Title: sufA (Fe-S cluster assembly protein sufA), Nitrososphaera viennensis [A0A060HQK9]

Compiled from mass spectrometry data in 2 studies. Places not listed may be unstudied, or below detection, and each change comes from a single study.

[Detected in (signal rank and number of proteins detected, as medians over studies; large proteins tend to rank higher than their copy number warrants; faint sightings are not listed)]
cultured cells  #230 of 1100 (2 studies, 220 to 230)

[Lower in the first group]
0.1 mM vs 2 mM inorganic carbon, with catalase — Nitrososphaera viennensis strain EN76 cultures — 2.8-fold (n=9)
0 mM vs 0.25 mM inorganic carbon, with pyruvate — Nitrososphaera viennensis strain EN76 cultures — 3.7-fold (n=5)
0.1 mM vs 0.25 mM inorganic carbon, with pyruvate — Nitrososphaera viennensis strain EN76 cultures — 2.3-fold (n=5)